**Felis catus ENO3 (Beta-enolase)**

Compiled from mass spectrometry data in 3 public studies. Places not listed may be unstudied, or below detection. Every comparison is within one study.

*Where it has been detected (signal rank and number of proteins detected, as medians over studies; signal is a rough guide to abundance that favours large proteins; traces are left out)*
* skeletal muscle | no. 35 of 2100 (1 study)
* heart | no. 45 of 530 (1 study)
* oocytes | no. 1000 of 3200 (1 study)